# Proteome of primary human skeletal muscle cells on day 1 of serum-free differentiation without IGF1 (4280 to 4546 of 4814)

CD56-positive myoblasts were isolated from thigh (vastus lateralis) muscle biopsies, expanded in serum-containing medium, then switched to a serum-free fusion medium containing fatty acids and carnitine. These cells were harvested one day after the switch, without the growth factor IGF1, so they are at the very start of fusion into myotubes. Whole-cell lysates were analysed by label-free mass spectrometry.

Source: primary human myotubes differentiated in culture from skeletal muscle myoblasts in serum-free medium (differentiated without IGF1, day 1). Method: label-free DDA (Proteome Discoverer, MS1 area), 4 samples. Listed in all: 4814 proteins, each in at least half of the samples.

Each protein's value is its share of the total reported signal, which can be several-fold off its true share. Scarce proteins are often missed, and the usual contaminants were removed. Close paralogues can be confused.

4280. DENND4C, DENN domain-containing protein 4C [Q5VZ89]: 16 ppm
4281. IGFBP7, Insulin-like growth factor-binding protein 7 [Q16270]: 16 ppm
4282. CDC42BPA, Serine/threonine-protein kinase MRCK alpha [Q5VT25]: 16 ppm
4283. SHFL, Shiftless antiviral inhibitor of ribosomal frameshifting protein [Q9NUL5]: 16 ppm
4284. KIFAP3, Kinesin-associated protein 3 [Q92845]: 16 ppm
4285. INTS5, Integrator complex subunit 5 [Q6P9B9]: 16 ppm
4286. CEP97, Centrosomal protein of 97 kDa [Q8IW35]: 16 ppm
4287. TBC1D10A, TBC1 domain family member 10A [Q9BXI6]: 16 ppm
4288. RNF121, E3 ubiquitin ligase RNF121 [Q9H920]: 16 ppm
4289. RIOK2, Serine/threonine-protein kinase RIO2 [Q9BVS4]: 16 ppm
4290. PSME4, Proteasome activator complex subunit 4 [Q14997]: 16 ppm
4291. MAD1L1, Mitotic spindle assembly checkpoint protein MAD1 [Q9Y6D9]: 16 ppm
4292. CLNS1A, Methylosome subunit pICln [P54105]: 16 ppm
4293. RAB4B, Ras-related protein Rab-4B [P61018]: 16 ppm
4294. EPHB3, Ephrin type-B receptor 3 [P54753]: 16 ppm
4295. PTEN, Phosphatidylinositol 3,4,5-trisphosphate 3-phosphatase and dual-specificity protein phosphatase PTEN [P60484]: 16 ppm
4296. PFDN1, Prefoldin subunit 1 [O60925]: 16 ppm
4297. ITGA2, Integrin alpha-2 [P17301]: 15 ppm
4298. HEATR5A, HEAT repeat-containing protein 5A [Q86XA9]: 15 ppm
4299. ARHGEF40, Rho guanine nucleotide exchange factor 40 [Q8TER5]: 15 ppm
4300. RANBP9, Ran-binding protein 9 [Q96S59]: 15 ppm
4301. CASQ2, Calsequestrin-2 [O14958]: 15 ppm
4302. TRIM55, Tripartite motif-containing protein 55 [Q9BYV6]: 15 ppm
4303. ELAVL2, ELAV-like protein 2 [Q12926]: 15 ppm
4304. ZEB2, Zinc finger E-box-binding homeobox 2 [O60315]: 15 ppm
4305. MRPL28, Large ribosomal subunit protein bL28m [Q13084]: 15 ppm
4306. GTF2H2, General transcription factor IIH subunit 2 [Q13888]: 15 ppm
4307. TJAP1, Tight junction-associated protein 1 [Q5JTD0]: 15 ppm
4308. MPHOSPH8, M-phase phosphoprotein 8 [Q99549]: 15 ppm
4309. SHC1, SHC-transforming protein 1 [P29353]: 15 ppm
4310. PATL1, Protein PAT1 homolog 1 [Q86TB9]: 15 ppm
4311. SPRY2, Protein sprouty homolog 2 [O43597]: 15 ppm
4312. HINT3, Adenosine 5'-monophosphoramidase HINT3 [Q9NQE9]: 15 ppm
4313. NRAP, Nebulin-related-anchoring protein [Q86VF7]: 15 ppm
4314. XPNPEP3, Xaa-Pro aminopeptidase 3 [Q9NQH7]: 15 ppm
4315. CAND2, Cullin-associated NEDD8-dissociated protein 2 [O75155]: 15 ppm
4316. SLC27A4, Long-chain fatty acid transport protein 4 [Q6P1M0]: 15 ppm
4317. FYTTD1, UAP56-interacting factor [Q96QD9]: 15 ppm
4318. SLC7A4, Cationic amino acid transporter 4 [O43246]: 15 ppm
4319. REXO4, RNA exonuclease 4 [Q9GZR2]: 15 ppm
4320. WDR43, WD repeat-containing protein 43 [Q15061]: 15 ppm
4321. CPNE2, Copine-2 [Q96FN4]: 15 ppm
4322. MTCL1, Microtubule cross-linking factor 1 [Q9Y4B5]: 15 ppm
4323. EHBP1L1, EH domain-binding protein 1-like protein 1 [Q8N3D4]: 15 ppm
4324. NUB1, NEDD8 ultimate buster 1 [Q9Y5A7]: 15 ppm
4325. RBM34, RNA-binding protein 34 [P42696]: 15 ppm
4326. BARGIN, Bargin [Q6ZT62]: 15 ppm
4327. ALG11, GDP-Man:Man(3)GlcNAc(2)-PP-Dol alpha-1,2-mannosyltransferase [Q2TAA5]: 15 ppm
4328. GAK, Cyclin-G-associated kinase [O14976]: 15 ppm
4329. GCLC, Glutamate--cysteine ligase catalytic subunit [P48506]: 15 ppm
4330. ARHGAP24, Rho GTPase-activating protein 24 [Q8N264]: 15 ppm
4331. PIP5K1C, Phosphatidylinositol 4-phosphate 5-kinase type-1 gamma [O60331]: 15 ppm
4332. GATB, Glutamyl-tRNA(Gln) amidotransferase subunit B, mitochondrial [O75879]: 15 ppm
4333. GXYLT2, Glucoside xylosyltransferase 2 [A0PJZ3]: 15 ppm
4334. TRIM3, Tripartite motif-containing protein 3 [O75382]: 15 ppm
4335. LMOD3, Leiomodin-3 [Q0VAK6]: 15 ppm
4336. AMPH, Amphiphysin [P49418]: 15 ppm
4337. PHKB, Phosphorylase b kinase regulatory subunit beta [Q93100]: 15 ppm
4338. ZFAND1, AN1-type zinc finger protein 1 [Q8TCF1]: 15 ppm
4339. KLHL22, Kelch-like protein 22 [Q53GT1]: 14 ppm
4340. ITSN2, Intersectin-2 [Q9NZM3]: 14 ppm
4341. TRIM54, Tripartite motif-containing protein 54 [Q9BYV2]: 14 ppm
4342. ATP6V0A1, V-type proton ATPase 116 kDa subunit a 1 [Q93050]: 14 ppm
4343. NCAPH, Condensin complex subunit 2 [Q15003]: 14 ppm
4344. ZNF806, Zinc finger protein 806 [P0C7X5]: 14 ppm
4345. SYNJ2, Synaptojanin-2 [O15056]: 14 ppm
4346. LRRC8A, Volume-regulated anion channel subunit LRRC8A [Q8IWT6]: 14 ppm
4347. KHDRBS3, KH domain-containing, RNA-binding, signal transduction-associated protein 3 [O75525]: 14 ppm
4348. LRRN4CL, LRRN4 C-terminal-like protein [Q8ND94]: 14 ppm
4349. WDR13, WD repeat-containing protein 13 [Q9H1Z4]: 14 ppm
4350. NADK2, NAD kinase 2, mitochondrial [Q4G0N4]: 14 ppm
4351. PPP2CA, Serine/threonine-protein phosphatase 2A catalytic subunit alpha isoform [P67775]: 14 ppm
4352. QSOX2, Sulfhydryl oxidase 2 [Q6ZRP7]: 14 ppm
4353. HTT, Huntingtin [P42858]: 14 ppm
4354. APLP2, Amyloid beta precursor like protein 2 [Q06481]: 14 ppm
4355. GAS1, Growth arrest-specific protein 1 [P54826]: 14 ppm
4356. DNAJB6, DnaJ homolog subfamily B member 6 [O75190]: 14 ppm
4357. ELAC2, Zinc phosphodiesterase ELAC protein 2 [Q9BQ52]: 14 ppm
4358. LAMA4, Laminin subunit alpha-4 [Q16363]: 14 ppm
4359. CMC1, COX assembly mitochondrial protein homolog [Q7Z7K0]: 14 ppm
4360. MMS19, MMS19 nucleotide excision repair protein homolog [Q96T76]: 14 ppm
4361. MOCS2, Molybdopterin synthase catalytic subunit [O96007]: 14 ppm
4362. ISYNA1, Inositol-3-phosphate synthase 1 [Q9NPH2]: 14 ppm
4363. HTATIP2, Protein HTATIP2 [Q9BUP3]: 14 ppm
4364. STK25, Serine/threonine-protein kinase 25 [O00506]: 14 ppm
4365. TXNDC17, Thioredoxin domain-containing protein 17 [Q9BRA2]: 14 ppm
4366. PDK1, [Pyruvate dehydrogenase (acetyl-transferring)] kinase isozyme 1, mitochondrial [Q15118]: 14 ppm
4367. SCN5A, Sodium channel protein type 5 subunit alpha [Q14524]: 14 ppm
4368. NOL6, Nucleolar protein 6 [Q9H6R4]: 14 ppm
4369. HS2ST1, Heparan sulfate 2-O-sulfotransferase 1 [Q7LGA3]: 14 ppm
4370. EFR3A, Protein EFR3 homolog A [Q14156]: 14 ppm
4371. NMI, N-myc-interactor [Q13287]: 14 ppm
4372. TSEN15, tRNA-splicing endonuclease subunit Sen15 [Q8WW01]: 14 ppm
4373. FAT1, Protocadherin Fat 1 [Q14517]: 14 ppm
4374. ARHGEF17, Rho guanine nucleotide exchange factor 17 [Q96PE2]: 14 ppm
4375. TNXB, Tenascin-X [P22105]: 14 ppm
4376. HYI, Putative hydroxypyruvate isomerase [Q5T013]: 14 ppm
4377. SACS, Sacsin [Q9NZJ4]: 14 ppm
4378. DCAF6, DDB1- and CUL4-associated factor 6 [Q58WW2]: 14 ppm
4379. RICTOR, Rapamycin-insensitive companion of mTOR [Q6R327]: 14 ppm
4380. SLC25A22, Mitochondrial glutamate carrier 1 [Q9H936]: 14 ppm
4381. RMND5A, E3 ubiquitin-protein transferase RMND5A [Q9H871]: 14 ppm
4382. TRAPPC2B, Trafficking protein particle complex subunit 2B [P0DI82]: 14 ppm
4383. HABP4, Intracellular hyaluronan-binding protein 4 [Q5JVS0]: 14 ppm
4384. CACNB1, Voltage-dependent L-type calcium channel subunit beta-1 [Q02641]: 14 ppm
4385. AKAP17A, A-kinase anchor protein 17A [Q02040]: 14 ppm
4386. MAMDC2, MAM domain-containing protein 2 [Q7Z304]: 14 ppm
4387. MYL4, Myosin light chain 4 [P12829]: 14 ppm
4388. CSNK1G3, Casein kinase I isoform gamma-3 [Q9Y6M4]: 14 ppm
4389. PIP4P1, Type 1 phosphatidylinositol 4,5-bisphosphate 4-phosphatase [Q86T03]: 14 ppm
4390. S100A9, Protein S100-A9 [P06702]: 14 ppm
4391. ATG16L1, Autophagy-related protein 16-1 [Q676U5]: 14 ppm
4392. TSC22D2, TSC22 domain family protein 2 [O75157]: 14 ppm
4393. MYEF2, Myelin expression factor 2 [Q9P2K5]: 14 ppm
4394. COMP, Cartilage oligomeric matrix protein [P49747]: 14 ppm
4395. CDKN1A, Cyclin-dependent kinase inhibitor 1 [P38936]: 14 ppm
4396. ACACA, Acetyl-CoA carboxylase 1 [Q13085]: 14 ppm
4397. ANKH, Mineralization regulator ANKH [Q9HCJ1]: 14 ppm
4398. ELP4, Elongator complex protein 4 [Q96EB1]: 14 ppm
4399. NUDCD2, NudC domain-containing protein 2 [Q8WVJ2]: 14 ppm
4400. TSPYL5, Testis-specific Y-encoded-like protein 5 [Q86VY4]: 13 ppm
4401. PACS2, Phosphofurin acidic cluster sorting protein 2 [Q86VP3]: 13 ppm
4402. ABAT, 4-aminobutyrate aminotransferase, mitochondrial [P80404]: 13 ppm
4403. VPS8, Vacuolar protein sorting-associated protein 8 homolog [Q8N3P4]: 13 ppm
4404. ADH1B, All-trans-retinol dehydrogenase [NAD(+)] ADH1B [P00325]: 13 ppm
4405. SNX15, Sorting nexin-15 [Q9NRS6]: 13 ppm
4406. ACSS2, Acetyl-coenzyme A synthetase, cytoplasmic [Q9NR19]: 13 ppm
4407. TRAF6, TNF receptor-associated factor 6 [Q9Y4K3]: 13 ppm
4408. TNIP1, TNFAIP3-interacting protein 1 [Q15025]: 13 ppm
4409. FKBP14, Peptidyl-prolyl cis-trans isomerase FKBP14 [Q9NWM8]: 13 ppm
4410. DDX56, Probable ATP-dependent RNA helicase DDX56 [Q9NY93]: 13 ppm
4411. METTL13, eEF1A lysine and N-terminal methyltransferase [Q8N6R0]: 13 ppm
4412. GGA2, ADP-ribosylation factor-binding protein GGA2 [Q9UJY4]: 13 ppm
4413. UHRF2, E3 ubiquitin-protein ligase UHRF2 [Q96PU4]: 13 ppm
4414. CDC23, Cell division cycle protein 23 homolog [Q9UJX2]: 13 ppm
4415. PLEKHF1, Pleckstrin homology domain-containing family F member 1 [Q96S99]: 13 ppm
4416. RRAD, GTP-binding protein RAD [P55042]: 13 ppm
4417. LIMS2, LIM and senescent cell antigen-like-containing domain protein 2 [Q7Z4I7]: 13 ppm
4418. CDC123, Translation initiation factor eIF2 assembly protein [O75794]: 13 ppm
4419. MCAT, Malonyl-CoA-acyl carrier protein transacylase, mitochondrial [Q8IVS2]: 13 ppm
4420. MTPN, Myotrophin [P58546]: 13 ppm
4421. RMC1, Regulator of MON1-CCZ1 complex [Q96DM3]: 13 ppm
4422. ABCB7, Iron-sulfur clusters transporter ABCB7, mitochondrial [O75027]: 13 ppm
4423. ZNRD2, Protein ZNRD2 [O60232]: 13 ppm
4424. USP11, Ubiquitin carboxyl-terminal hydrolase 11 [P51784]: 13 ppm
4425. HECTD3, E3 ubiquitin-protein ligase HECTD3 [Q5T447]: 13 ppm
4426. FN3K, Fructosamine-3-kinase [Q9H479]: 13 ppm
4427. ARHGAP5, Rho GTPase-activating protein 5 [Q13017]: 13 ppm
4428. CHD1L, Chromodomain-helicase-DNA-binding protein 1-like [Q86WJ1]: 13 ppm
4429. AMDHD2, N-acetylglucosamine-6-phosphate deacetylase [Q9Y303]: 13 ppm
4430. PPP2R5B, Serine/threonine-protein phosphatase 2A 56 kDa regulatory subunit beta isoform [Q15173]: 13 ppm
4431. MRPS15, Small ribosomal subunit protein uS15m [P82914]: 13 ppm
4432. CCDC12, Coiled-coil domain-containing protein 12 [Q8WUD4]: 13 ppm
4433. AQR, RNA helicase aquarius [O60306]: 13 ppm
4434. RIN1, Ras and Rab interactor 1 [Q13671]: 13 ppm
4435. TNRC6B, Trinucleotide repeat-containing gene 6B protein [Q9UPQ9]: 13 ppm
4436. DVL2, Segment polarity protein dishevelled homolog DVL-2 [O14641]: 13 ppm
4437. JPT1, Jupiter microtubule associated homolog 1 [Q9UK76]: 13 ppm
4438. MEF2D, Myocyte-specific enhancer factor 2D [Q14814]: 13 ppm
4439. LSG1, Large subunit GTPase 1 homolog [Q9H089]: 13 ppm
4440. SYNM, Synemin [O15061]: 13 ppm
4441. MBOAT2, Membrane-bound glycerophospholipid O-acyltransferase 2 [Q6ZWT7]: 13 ppm
4442. CASP8, Caspase-8 [Q14790]: 13 ppm
4443. FAM20B, Glycosaminoglycan xylosylkinase [O75063]: 13 ppm
4444. MAPK8, Mitogen-activated protein kinase 8 [P45983]: 13 ppm
4445. PDCL, Phosducin-like protein [Q13371]: 12 ppm
4446. RBM7, RNA-binding protein 7 [Q9Y580]: 12 ppm
4447. PTDSS2, Phosphatidylserine synthase 2 [Q9BVG9]: 12 ppm
4448. MCUB, Calcium uniporter regulatory subunit MCUb, mitochondrial [Q9NWR8]: 12 ppm
4449. SGCG, Gamma-sarcoglycan [Q13326]: 12 ppm
4450. ELP5, Elongator complex protein 5 [Q8TE02]: 12 ppm
4451. AATF, Protein AATF [Q9NY61]: 12 ppm
4452. TTC9, Tetratricopeptide repeat protein 9A [Q92623]: 12 ppm
4453. CXorf38, Uncharacterized protein CXorf38 [Q8TB03]: 12 ppm
4454. MYL2, Myosin regulatory light chain 2, ventricular/cardiac muscle isoform [P10916]: 12 ppm
4455. VPS37A, Vacuolar protein sorting-associated protein 37A [Q8NEZ2]: 12 ppm
4456. DDHD2, Triacylglycerol hydrolase DDHD2 [O94830]: 12 ppm
4457. TRAPPC11, Trafficking protein particle complex subunit 11 [Q7Z392]: 12 ppm
4458. SRPK3, SRSF protein kinase 3 [Q9UPE1]: 12 ppm
4459. LARP4, La-related protein 4 [Q71RC2]: 12 ppm
4460. CALCOCO1, Calcium-binding and coiled-coil domain-containing protein 1 [Q9P1Z2]: 12 ppm
4461. THNSL1, Threonine synthase-like 1 [Q8IYQ7]: 12 ppm
4462. DHX29, ATP-dependent RNA helicase DHX29 [Q7Z478]: 12 ppm
4463. PRXL2A, Peroxiredoxin-like 2A [Q9BRX8]: 12 ppm
4464. RALGPS2, Ras-specific guanine nucleotide-releasing factor RalGPS2 [Q86X27]: 12 ppm
4465. PBRM1, Protein polybromo-1 [Q86U86]: 12 ppm
4466. AMPD3, AMP deaminase 3 [Q01432]: 12 ppm
4467. SLC20A2, Sodium-dependent phosphate transporter 2 [Q08357]: 12 ppm
4468. MYOZ2, Myozenin-2 [Q9NPC6]: 12 ppm
4469. BLTP2, Bridge-like lipid transfer protein family member 2 [Q14667]: 12 ppm
4470. CUTC, Copper homeostasis protein cutC homolog [Q9NTM9]: 12 ppm
4471. ACOT8, Acyl-coenzyme A thioesterase 8 [O14734]: 12 ppm
4472. CYLD, Ubiquitin carboxyl-terminal hydrolase CYLD [Q9NQC7]: 12 ppm
4473. ARMC9, LisH domain-containing protein ARMC9 [Q7Z3E5]: 12 ppm
4474. PTPRK, Receptor-type tyrosine-protein phosphatase kappa [Q15262]: 12 ppm
4475. MTMR9, Myotubularin-related protein 9 [Q96QG7]: 12 ppm
4476. MTMR1, Phosphatidylinositol-3-phosphate phosphatase MTMR1 [Q13613]: 12 ppm
4477. CHRNG, Acetylcholine receptor subunit gamma [P07510]: 12 ppm
4478. GPR107, Protein GPR107 [Q5VW38]: 12 ppm
4479. PDLIM2, PDZ and LIM domain protein 2 [Q96JY6]: 11 ppm
4480. MCFD2, Multiple coagulation factor deficiency protein 2 [Q8NI22]: 11 ppm
4481. XRN1, 5'-3' exoribonuclease 1 [Q8IZH2]: 11 ppm
4482. MMAB, Corrinoid adenosyltransferase MMAB [Q96EY8]: 11 ppm
4483. FBXO9, F-box only protein 9 [Q9UK97]: 11 ppm
4484. AAR2, Protein AAR2 homolog [Q9Y312]: 11 ppm
4485. PECR, Peroxisomal trans-2-enoyl-CoA reductase [Q9BY49]: 11 ppm
4486. MYBPC2, Myosin-binding protein C, fast-type [Q14324]: 11 ppm
4487. AKAP1, A-kinase anchor protein 1, mitochondrial [Q92667]: 11 ppm
4488. DNAJB5, DnaJ homolog subfamily B member 5 [O75953]: 11 ppm
4489. AIF1L, Allograft inflammatory factor 1-like [Q9BQI0]: 11 ppm
4490. JUP, Junction plakoglobin [P14923]: 11 ppm
4491. DTNBP1, Dysbindin [Q96EV8]: 11 ppm
4492. HGH1, Protein HGH1 homolog [Q9BTY7]: 11 ppm
4493. MDC1, Mediator of DNA damage checkpoint protein 1 [Q14676]: 11 ppm
4494. TTC13, Tetratricopeptide repeat protein 13 [Q8NBP0]: 11 ppm
4495. PGGT1B, Geranylgeranyl transferase type-1 subunit beta [P53609]: 11 ppm
4496. ARHGAP10, Rho GTPase-activating protein 10 [A1A4S6]: 11 ppm
4497. PSTPIP2, Proline-serine-threonine phosphatase-interacting protein 2 [Q9H939]: 11 ppm
4498. STK38L, Serine/threonine-protein kinase 38-like [Q9Y2H1]: 11 ppm
4499. CLCN5, H(+)/Cl(-) exchange transporter 5 [P51795]: 11 ppm
4500. FEZ2, Fasciculation and elongation protein zeta-2 [Q9UHY8]: 11 ppm
4501. CES2, Cocaine esterase [O00748]: 11 ppm
4502. SEC22A, Vesicle-trafficking protein SEC22a [Q96IW7]: 11 ppm
4503. MYCBP2, E3 ubiquitin-protein ligase MYCBP2 [O75592]: 11 ppm
4504. RRP8, Ribosomal RNA-processing protein 8 [O43159]: 11 ppm
4505. OMA1, Metalloendopeptidase OMA1, mitochondrial [Q96E52]: 11 ppm
4506. PIK3R2, Phosphatidylinositol 3-kinase regulatory subunit beta [O00459]: 11 ppm
4507. TENM3, Teneurin-3 [Q9P273]: 11 ppm
4508. SPNS1, Protein spinster homolog 1 [Q9H2V7]: 11 ppm
4509. CLCN7, H(+)/Cl(-) exchange transporter 7 [P51798]: 11 ppm
4510. MTIF2, Translation initiation factor IF-2, mitochondrial [P46199]: 11 ppm
4511. ABCB8, Mitochondrial potassium channel ATP-binding subunit [Q9NUT2]: 11 ppm
4512. ANAPC4, Anaphase-promoting complex subunit 4 [Q9UJX5]: 11 ppm
4513. ZNF787, Zinc finger protein 787 [Q6DD87]: 11 ppm
4514. MYOM2, Myomesin-2 [P54296]: 11 ppm
4515. PCIF1, mRNA (2'-O-methyladenosine-N(6)-)-methyltransferase [Q9H4Z3]: 11 ppm
4516. BGN, Biglycan [P21810]: 11 ppm
4517. STYXL2, Serine/threonine/tyrosine-interacting-like protein 2 [Q5VZP5]: 11 ppm
4518. EDIL3, EGF-like repeat and discoidin I-like domain-containing protein 3 [O43854]: 11 ppm
4519. ACAD8, Isobutyryl-CoA dehydrogenase, mitochondrial [Q9UKU7]: 11 ppm
4520. STOM, Stomatin [P27105]: 11 ppm
4521. SLC12A9, Solute carrier family 12 member 9 [Q9BXP2]: 11 ppm
4522. WDR47, WD repeat-containing protein 47 [O94967]: 11 ppm
4523. FDFT1, Squalene synthase [P37268]: 11 ppm
4524. MED24, Mediator of RNA polymerase II transcription subunit 24 [O75448]: 11 ppm
4525. USP19, Ubiquitin carboxyl-terminal hydrolase 19 [O94966]: 10 ppm
4526. OTUD6B, Deubiquitinase OTUD6B [Q8N6M0]: 10 ppm
4527. RIPOR2, Rho family-interacting cell polarization regulator 2 [Q9Y4F9]: 10 ppm
4528. PRORP, Mitochondrial ribonuclease P catalytic subunit [O15091]: 10 ppm
4529. AAGAB, Alpha- and gamma-adaptin-binding protein p34 [Q6PD74]: 10 ppm
4530. TMEM263, Transmembrane protein 263 [Q8WUH6]: 10 ppm
4531. UHRF1, E3 ubiquitin-protein ligase UHRF1 [Q96T88]: 10 ppm
4532. VMA22, Vacuolar ATPase assembly protein VMA22 [Q96NT0]: 10 ppm
4533. TRIM4, E3 ubiquitin-protein ligase TRIM4 [Q9C037]: 10 ppm
4534. DCAF13, DDB1- and CUL4-associated factor 13 [Q9NV06]: 10 ppm
4535. ACSL1, Long-chain-fatty-acid--CoA ligase 1 [P33121]: 10 ppm
4536. TCAF1, TRPM8 channel-associated factor 1 [Q9Y4C2]: 10 ppm
4537. MICAL3, [F-actin]-monooxygenase MICAL3 [Q7RTP6]: 10 ppm
4538. MYH7, Myosin-7 [P12883]: 10 ppm
4539. GABARAPL2, Gamma-aminobutyric acid receptor-associated protein-like 2 [P60520]: 10 ppm
4540. NCALD, Neurocalcin-delta [P61601]: 10 ppm
4541. MLLT1, Protein ENL [Q03111]: 10 ppm
4542. SYNE2, Nesprin-2 [Q8WXH0]: 10 ppm
4543. OTULIN, Ubiquitin thioesterase otulin [Q96BN8]: 10 ppm
4544. SUSD2, Sushi domain-containing protein 2 [Q9UGT4]: 10 ppm
4545. KATNB1, Katanin p80 WD40 repeat-containing subunit B1 [Q9BVA0]: 9.9 ppm
4546. SDF2L1, Stromal cell-derived factor 2-like protein 1 [Q9HCN8]: 9.8 ppm